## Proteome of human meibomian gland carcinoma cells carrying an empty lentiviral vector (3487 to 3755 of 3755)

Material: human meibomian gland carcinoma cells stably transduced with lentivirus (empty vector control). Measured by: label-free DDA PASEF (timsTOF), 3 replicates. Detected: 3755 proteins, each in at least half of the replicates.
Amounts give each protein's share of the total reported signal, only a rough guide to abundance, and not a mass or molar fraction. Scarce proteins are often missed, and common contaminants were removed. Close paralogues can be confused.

Rank	Gene	Name	Abundance (ppm)	Seen in
3487	COX20	Cytochrome c oxidase assembly protein COX20, mitochondrial	5.7	2/3
3488	RRS1	Ribosome biogenesis regulatory protein homolog	5.7	3/3
3489	SOS1	Son of sevenless homolog 1	5.7	2/3
3490	CD55	Complement decay-accelerating factor	5.7	2/3
3491	ZFP36L2	mRNA decay activator protein ZFP36L2	5.6	2/3
3492	RIN1	Ras and Rab interactor 1	5.6	3/3
3493	PCCB	Propionyl-CoA carboxylase beta chain, mitochondrial	5.6	3/3
3494	PTPRK	Receptor-type tyrosine-protein phosphatase kappa	5.6	3/3
3495	SQLE	Squalene monooxygenase	5.6	2/3
3496	TTI1	TELO2-interacting protein 1 homolog	5.6	2/3
3497	PDHX	Pyruvate dehydrogenase protein X component, mitochondrial	5.6	2/3
3498	UCK2	Uridine-cytidine kinase 2	5.5	3/3
3499	NBN	Nibrin	5.5	3/3
3500	MFGE8	Lactadherin	5.5	2/3
3501	STAMBP	STAM-binding protein	5.5	2/3
3502	TRAF2	TNF receptor-associated factor 2	5.5	3/3
3503	DHRS3	Short-chain dehydrogenase/reductase 3	5.5	3/3
3504	PRKCD	Protein kinase C delta type	5.5	3/3
3505	DUSP12	Dual specificity protein phosphatase 12	5.5	2/3
3506	TCP11L1	T-complex protein 11-like protein 1	5.5	3/3
3507	MTMR2	Phosphatidylinositol-3,5-bisphosphate 3-phosphatase MTMR2	5.5	3/3
3508	SLC35F6	Solute carrier family 35 member F6	5.5	2/3
3509	UBL4A	Ubiquitin-like protein 4A	5.5	2/3
3510	EPDR1	Mammalian ependymin-related protein 1	5.4	3/3
3511	SBF2	Myotubularin-related protein 13	5.4	3/3
3512	VPS51	Vacuolar protein sorting-associated protein 51 homolog	5.4	2/3
3513	TNRC6B	Trinucleotide repeat-containing gene 6B protein	5.4	2/3
3514	OSBPL11	Oxysterol-binding protein-related protein 11	5.4	2/3
3515	MTCL2	Microtubule cross-linking factor 2	5.4	3/3
3516	KIF11	Kinesin-like protein KIF11	5.3	2/3
3517	GPR176	G-protein coupled receptor 176	5.3	2/3
3518	STXBP5	Syntaxin-binding protein 5	5.3	3/3
3519	STK11IP	Serine/threonine-protein kinase 11-interacting protein	5.3	2/3
3520	DYRK1A	Dual specificity tyrosine-phosphorylation-regulated kinase 1A	5.3	3/3
3521	SARS2	Serine--tRNA ligase, mitochondrial	5.3	2/3
3522	MTA1	Metastasis-associated protein MTA1	5.3	2/3
3523	ESF1	ESF1 homolog	5.2	3/3
3524	DARS2	Aspartate--tRNA ligase, mitochondrial	5.2	2/3
3525	MAEA	E3 ubiquitin-protein transferase MAEA	5.2	3/3
3526	SP3	Transcription factor Sp3	5.2	2/3
3527	HDHD5	Haloacid dehalogenase-like hydrolase domain-containing 5	5.1	2/3
3528	ITGA7	Integrin alpha-7	5.1	2/3
3529	TMEM208	Transmembrane protein 208	5.1	2/3
3530	NAXD	ATP-dependent (S)-NAD(P)H-hydrate dehydratase	5.1	2/3
3531	CXorf38	Uncharacterized protein CXorf38	5.1	2/3
3532	RRP15	RRP15-like protein	5.1	2/3
3533	NBEAL1	Neurobeachin-like protein 1	5.1	3/3
3534	CBL	E3 ubiquitin-protein ligase CBL	5.1	2/3
3535	FBXO30	F-box only protein 30	5.1	2/3
3536	PDCL3	Phosducin-like protein 3	5.1	2/3
3537	PTK2	Focal adhesion kinase 1	5.1	3/3
3538	CTSK	Cathepsin K	5	3/3
3539	RAVER1	Ribonucleoprotein PTB-binding 1	5	2/3
3540	F8A1	40-kDa huntingtin-associated protein	5	2/3
3541	DCUN1D3	DCN1-like protein 3	5	3/3
3542	TREX1	Three-prime repair exonuclease 1	5	2/3
3543	CDKN2AIP	CDKN2A-interacting protein	5	3/3
3544	SCLY	Selenocysteine lyase	5	2/3
3545	ISY1	Pre-mRNA-splicing factor ISY1 homolog	5	3/3
3546	BCAS3	BCAS3 microtubule associated cell migration factor	5	2/3
3547	FASTKD2	FAST kinase domain-containing protein 2, mitochondrial	5	2/3
3548	LMAN2L	VIP36-like protein	5	2/3
3549	ARMC10	Armadillo repeat-containing protein 10	4.9	2/3
3550	AMFR	E3 ubiquitin-protein ligase AMFR	4.9	2/3
3551	USP48	Ubiquitin carboxyl-terminal hydrolase 48	4.9	2/3
3552	UHRF1	E3 ubiquitin-protein ligase UHRF1	4.9	2/3
3553	WDR46	WD repeat-containing protein 46	4.9	2/3
3554	SLC4A4	Electrogenic sodium bicarbonate cotransporter 1	4.9	2/3
3555	HAT1	Histone acetyltransferase type B catalytic subunit	4.9	2/3
3556	ANXA13	Annexin A13	4.9	2/3
3557	DIP2B	Disco-interacting protein 2 homolog B	4.9	2/3
3558	PHACTR2	Phosphatase and actin regulator 2	4.9	3/3
3559	TRMT1L	tRNA (guanine(27)-N(2))-dimethyltransferase	4.9	3/3
3560	HGH1	Protein HGH1 homolog	4.8	3/3
3561	PPP2R1B	Serine/threonine-protein phosphatase 2A 65 kDa regulatory subunit A beta isoform	4.8	2/3
3562	CHMP7	Charged multivesicular body protein 7	4.8	2/3
3563	FAIM	Fas apoptotic inhibitory molecule 1	4.8	2/3
3564	CARMIL1	F-actin-uncapping protein LRRC16A	4.8	3/3
3565	PDRG1	p53 and DNA damage-regulated protein 1	4.8	3/3
3566	SNX33	Sorting nexin-33	4.7	2/3
3567	KCTD10	BTB/POZ domain-containing adapter for CUL3-mediated RhoA degradation protein 3	4.6	2/3
3568	TBC1D22A	TBC1 domain family member 22A	4.6	3/3
3569	WIPI1	WD repeat domain phosphoinositide-interacting protein 1	4.6	2/3
3570	BICC1	Protein bicaudal C homolog 1	4.6	2/3
3571	MRPL23	Large ribosomal subunit protein uL23m	4.6	2/3
3572	TRAPPC10	Trafficking protein particle complex subunit 10	4.5	2/3
3573	PID1	PTB-containing, cubilin and LRP1-interacting protein	4.5	3/3
3574	DCTPP1	dCTP pyrophosphatase 1	4.5	2/3
3575	PRRC2A	Protein PRRC2A	4.5	2/3
3576	STX8	Syntaxin-8	4.5	2/3
3577	SERPINE2	Glia-derived nexin	4.5	2/3
3578	ZBTB7A	Zinc finger and BTB domain-containing protein 7A	4.4	3/3
3579	CRYBG3	Very large A-kinase anchor protein	4.4	2/3
3580	MSI2	RNA-binding protein Musashi homolog 2	4.4	2/3
3581	KIF13A	Kinesin-like protein KIF13A	4.4	2/3
3582	ITGB3	Integrin beta-3	4.4	3/3
3583	STX3	Syntaxin-3	4.4	3/3
3584	INPP5A	Inositol polyphosphate-5-phosphatase A	4.3	3/3
3585	HSPA13	Heat shock 70 kDa protein 13	4.3	2/3
3586	IFT122	Intraflagellar transport protein 122 homolog	4.3	2/3
3587	UBXN7	UBX domain-containing protein 7	4.3	2/3
3588	DNM1	Dynamin-1	4.3	2/3
3589	WDR47	WD repeat-containing protein 47	4.3	3/3
3590	TDRD7	Tudor domain-containing protein 7	4.3	2/3
3591	DCAF8	DDB1- and CUL4-associated factor 8	4.3	3/3
3592	WASL	Actin nucleation-promoting factor WASL	4.3	2/3
3593	EPHB2	Ephrin type-B receptor 2	4.3	3/3
3594	CAMK2B	Calcium/calmodulin-dependent protein kinase type II subunit beta	4.3	2/3
3595	ACAD11	Acyl-CoA dehydrogenase family member 11	4.3	2/3
3596	RIOK2	Serine/threonine-protein kinase RIO2	4.3	2/3
3597	IQGAP3	Ras GTPase-activating-like protein IQGAP3	4.3	2/3
3598	TBC1D4	TBC1 domain family member 4	4.3	3/3
3599	NPC1	NPC intracellular cholesterol transporter 1	4.2	2/3
3600	MRPL13	Large ribosomal subunit protein uL13m	4.2	2/3
3601	CNOT10	CCR4-NOT transcription complex subunit 10	4.2	3/3
3602	PNO1	RNA-binding protein PNO1	4.2	2/3
3603	ASAP3	Arf-GAP with SH3 domain, ANK repeat and PH domain-containing protein 3	4.2	2/3
3604	BSDC1	BSD domain-containing protein 1	4.2	3/3
3605	NME4	Nucleoside diphosphate kinase, mitochondrial	4.2	3/3
3606	YARS2	Tyrosine--tRNA ligase, mitochondrial	4.1	3/3
3607	LTV1	Protein LTV1 homolog	4.1	2/3
3608	BLTP3B	Bridge-like lipid transfer protein family member 3B	4.1	3/3
3609	NAA38	N-alpha-acetyltransferase 38, NatC auxiliary subunit	4.1	2/3
3610	DPF2	Zinc finger protein ubi-d4	4.1	2/3
3611	CWF19L1	CWF19-like protein 1	4.1	3/3
3612	ZHX3	Zinc fingers and homeoboxes protein 3	4	3/3
3613	ZC3HAV1L	Zinc finger CCCH-type antiviral protein 1-like	4	3/3
3614	MOB3A	MOB kinase activator 3A	4	3/3
3615	TSSC4	U5 small nuclear ribonucleoprotein TSSC4	4	2/3
3616	PDE1C	Dual specificity calcium/calmodulin-dependent 3',5'-cyclic nucleotide phosphodiesterase 1C	4	2/3
3617	GGA1	ADP-ribosylation factor-binding protein GGA1	4	2/3
3618	KLC4	Kinesin light chain 4	4	3/3
3619	RAB30	Ras-related protein Rab-30	3.9	2/3
3620	TMEM181	Transmembrane protein 181	3.9	3/3
3621	DAPK3	Death-associated protein kinase 3	3.9	2/3
3622	GNL1	Guanine nucleotide-binding protein-like 1	3.9	2/3
3623	GPATCH8	G patch domain-containing protein 8	3.9	3/3
3624	N4BP1	NEDD4-binding protein 1	3.9	2/3
3625	UBE2Q1	Ubiquitin-conjugating enzyme E2 Q1	3.8	2/3
3626	DDI2	Protein DDI1 homolog 2	3.8	2/3
3627	CUX1	Protein CASP	3.8	3/3
3628	CEP97	Centrosomal protein of 97 kDa	3.8	2/3
3629	RHOB	Rho-related GTP-binding protein RhoB	3.7	2/3
3630	EPB41L1	Band 4.1-like protein 1	3.7	2/3
3631	UPF2	Regulator of nonsense transcripts 2	3.7	3/3
3632	MROH1	Maestro heat-like repeat-containing protein family member 1	3.7	3/3
3633	CCZ1B	Vacuolar fusion protein CCZ1 homolog B	3.7	2/3
3634	DOCK1	Dedicator of cytokinesis protein 1	3.7	2/3
3635	FAM98C	Protein FAM98C	3.7	2/3
3636	SMAP1	Stromal membrane-associated protein 1	3.7	2/3
3637	SLC20A2	Sodium-dependent phosphate transporter 2	3.7	2/3
3638	FAM171A1	Protein FAM171A1	3.7	2/3
3639	SCD	Stearoyl-CoA desaturase	3.7	3/3
3640	SNX7	Sorting nexin-7	3.7	2/3
3641	PPP6R1	Serine/threonine-protein phosphatase 6 regulatory subunit 1	3.6	2/3
3642	INTS6	Integrator complex subunit 6	3.6	2/3
3643	PPP6R2	Serine/threonine-protein phosphatase 6 regulatory subunit 2	3.6	2/3
3644	INTS4	Integrator complex subunit 4	3.6	2/3
3645	GPALPP1	GPALPP motifs-containing protein 1	3.6	2/3
3646	AATF	Protein AATF	3.6	2/3
3647	COMMD2	COMM domain-containing protein 2	3.5	2/3
3648	RBCK1	RanBP-type and C3HC4-type zinc finger-containing protein 1	3.5	2/3
3649	RPP30	Ribonuclease P protein subunit p30	3.5	2/3
3650	BLOC1S5	Biogenesis of lysosome-related organelles complex 1 subunit 5	3.5	3/3
3651	GNAI1	Guanine nucleotide-binding protein G(i) subunit alpha-1	3.5	2/3
3652	ACBD6	Acyl-CoA-binding domain-containing protein 6	3.4	3/3
3653	GRK5	G protein-coupled receptor kinase 5	3.4	2/3
3654	CASTOR2	Cytosolic arginine sensor for mTORC1 subunit 2	3.3	2/3
3655	DLG1	Disks large homolog 1	3.3	3/3
3656	POM121C	Nuclear envelope pore membrane protein POM 121C	3.3	3/3
3657	LARP4	La-related protein 4	3.3	3/3
3658	RBM26	RNA-binding protein 26	3.3	3/3
3659	TP53BP2	Apoptosis-stimulating of p53 protein 2	3.3	2/3
3660	IFT27	Intraflagellar transport protein 27 homolog	3.3	2/3
3661	RASSF2	Ras association domain-containing protein 2	3.2	3/3
3662	TJP2	Tight junction protein 2	3.2	3/3
3663	PJA2	E3 ubiquitin-protein ligase Praja-2	3.2	2/3
3664	MRPS5	Small ribosomal subunit protein uS5m	3.2	2/3
3665	CHCHD4	Mitochondrial intermembrane space import and assembly protein 40	3.2	2/3
3666	JAG1	Protein jagged-1	3.1	3/3
3667	ANTXR2	Anthrax toxin receptor 2	3.1	2/3
3668	NLE1	Notchless protein homolog 1	3.1	2/3
3669	XXYLT1	Xyloside xylosyltransferase 1	3.1	2/3
3670	RPTOR	Regulatory-associated protein of mTOR	3.1	3/3
3671	ARHGEF40	Rho guanine nucleotide exchange factor 40	3.1	2/3
3672	PEX5	Peroxisomal targeting signal 1 receptor	3.1	3/3
3673	VTI1A	Vesicle transport through interaction with t-SNAREs homolog 1A	3	2/3
3674	RTF2	Replication termination factor 2	3	2/3
3675	HNRNPA1L3	Heterogeneous nuclear ribonucleoprotein A1-like 3	3	3/3
3676	TMEM106B	Transmembrane protein 106B	2.9	2/3
3677	POGLUT1	Protein O-glucosyltransferase 1	2.9	2/3
3678	HEATR5A	HEAT repeat-containing protein 5A	2.8	2/3
3679	MFAP1	Microfibrillar-associated protein 1	2.8	2/3
3680	IRF2BPL	Probable E3 ubiquitin-protein ligase IRF2BPL	2.8	3/3
3681	RNF123	E3 ubiquitin-protein ligase RNF123	2.8	2/3
3682	TRAPPC2L	Trafficking protein particle complex subunit 2-like protein	2.8	2/3
3683	ITPRID2	Protein ITPRID2	2.8	2/3
3684	MRPL43	Large ribosomal subunit protein mL43	2.8	2/3
3685	PALS1	Protein PALS1	2.8	2/3
3686	UQCC1	Ubiquinol-cytochrome c reductase complex assembly factor 1	2.8	2/3
3687	LETMD1	LETM1 domain-containing protein 1	2.8	2/3
3688	TNC	Tenascin	2.7	2/3
3689	JAM3	Junctional adhesion molecule C	2.7	2/3
3690	MVK	Mevalonate kinase	2.7	2/3
3691	CA5B	Carbonic anhydrase 5B, mitochondrial	2.7	2/3
3692	RBM5	RNA-binding protein 5	2.6	2/3
3693	SLC1A4	Neutral amino acid transporter A	2.6	2/3
3694	EMILIN1	EMILIN-1	2.6	2/3
3695	AMOTL2	Angiomotin-like protein 2	2.5	2/3
3696	KIF3A	Kinesin-like protein KIF3A	2.5	2/3
3697	PRKD2	Serine/threonine-protein kinase D2	2.4	2/3
3698	ITGA4	Integrin alpha-4	2.4	2/3
3699	C1orf50	Uncharacterized protein C1orf50	2.4	2/3
3700	DICER1	Endoribonuclease Dicer	2.4	2/3
3701	MRPL42	Large ribosomal subunit protein mL42	2.4	2/3
3702	PPP1R13L	RelA-associated inhibitor	2.4	2/3
3703	BORCS7	BLOC-1-related complex subunit 7	2.4	2/3
3704	NELFB	Negative elongation factor B	2.4	3/3
3705	COQ9	Ubiquinone biosynthesis protein COQ9, mitochondrial	2.3	3/3
3706	ZDHHC5	Palmitoyltransferase ZDHHC5	2.3	2/3
3707	ACADM	Medium-chain specific acyl-CoA dehydrogenase, mitochondrial	2.3	2/3
3708	RBM34	RNA-binding protein 34	2.3	2/3
3709	BRD8	Bromodomain-containing protein 8	2.3	2/3
3710	OCRL	Inositol polyphosphate 5-phosphatase OCRL	2.3	2/3
3711	ABHD11	sn-1-specific diacylglycerol lipase ABHD11	2.3	2/3
3712	GPN3	GPN-loop GTPase 3	2.3	2/3
3713	WAPL	Wings apart-like protein homolog	2.2	2/3
3714	MDC1	Mediator of DNA damage checkpoint protein 1	2.2	2/3
3715	NIP7	60S ribosome subunit biogenesis protein NIP7 homolog	2.2	2/3
3716	RABGAP1L	Rab GTPase-activating protein 1-like	2.2	2/3
3717	GALM	Galactose mutarotase	2.2	2/3
3718	KIAA1217	Sickle tail protein homolog	2.1	2/3
3719	GSPT2	Eukaryotic peptide chain release factor GTP-binding subunit ERF3B	2.1	2/3
3720	FBLN2	Fibulin-2	2.1	2/3
3721	AGO3	Protein argonaute-3	2	2/3
3722	NF1	Neurofibromin	2	3/3
3723	RBM19	Probable RNA-binding protein 19	2	2/3
3724	MOCS2	Molybdopterin synthase catalytic subunit	2	2/3
3725	ABCC4	ATP-binding cassette sub-family C member 4	2	3/3
3726	WWC2	Protein WWC2	1.9	3/3
3727	ATRN	Attractin	1.9	2/3
3728	MLKL	Mixed lineage kinase domain-like protein	1.8	2/3
3729	ANKRD44	Serine/threonine-protein phosphatase 6 regulatory ankyrin repeat subunit B	1.8	2/3
3730	CASC3	Protein CASC3	1.8	2/3
3731	SMARCD2	SWI/SNF-related matrix-associated actin-dependent regulator of chromatin subfamily D member 2	1.8	2/3
3732	WDR37	WD repeat-containing protein 37	1.8	2/3
3733	ZER1	Protein zer-1 homolog	1.7	3/3
3734	RMDN2	Regulator of microtubule dynamics protein 2	1.7	2/3
3735	NVL	Nuclear valosin-containing protein-like	1.6	2/3
3736	GPR180	Integral membrane protein GPR180	1.6	2/3
3737	ATRX	Transcriptional regulator ATRX	1.6	2/3
3738	BMP2K	BMP-2-inducible protein kinase	1.6	2/3
3739	FBLN5	Fibulin-5	1.6	2/3
3740	URGCP	Up-regulator of cell proliferation	1.6	2/3
3741	MAGI1	Membrane-associated guanylate kinase, WW and PDZ domain-containing protein 1	1.5	2/3
3742	USP11	Ubiquitin carboxyl-terminal hydrolase 11	1.4	2/3
3743	CEP170B	Centrosomal protein of 170 kDa protein B	1.4	2/3
3744	EGLN1	Egl nine homolog 1	1.3	2/3
3745	RB1	Retinoblastoma-associated protein	1.3	2/3
3746	SLC66A2	Solute carrier family 66 member 2	1.3	2/3
3747	NEDD1	Protein NEDD1	1.1	2/3
3748	SNX15	Sorting nexin-15	1.1	2/3
3749	CERT1	Ceramide transfer protein	1	2/3
3750	SNX30	Sorting nexin-30	1	2/3
3751	PI4KA	Phosphatidylinositol 4-kinase alpha	0.99	2/3
3752	RFX5	DNA-binding protein RFX5	0.99	2/3
3753	ENPP1	Ectonucleotide pyrophosphatase/phosphodiesterase family member 1	0.97	2/3
3754	ATG9A	Autophagy-related protein 9A	0.93	2/3
3755	HIP1R	Huntingtin-interacting protein 1-related protein	0.76	2/3